Tc00.1047053508827.100 (Splicing factor 3B subunit 1, putative) in Trypanosoma cruzi

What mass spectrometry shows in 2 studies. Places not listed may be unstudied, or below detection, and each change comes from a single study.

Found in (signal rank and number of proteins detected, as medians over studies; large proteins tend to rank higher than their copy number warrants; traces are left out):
• epimastigotes [#2400 of 7500 (1 study)]
• amastigotes [#2200 of 4700 (1 study)]
• cultured cells (Trypanosoma cruzi with Rattus norvegicus) [#1900 of 3100 (1 study)]
• cultured cells [#2000 of 3200 (1 study)]
• trypomastigotes [#2400 of 3400 (1 study)]

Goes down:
• metacyclic trypomastigotes vs epimastigotes — Trypanosoma cruzi Sylvio X10 metacyclic trypomastigotes purified from culture vs Trypanosoma cruzi Sylvio X10 epimastigotes from axenic culture — 1.6-fold (n=4)
• cell-derived trypomastigotes vs epimastigotes — Trypanosoma cruzi Sylvio X10 cell culture-derived trypomastigotes from infected H9-C2 cardiomyocyte cultures vs Trypanosoma cruzi Sylvio X10 epimastigotes from axenic culture — 1.4-fold (n=4)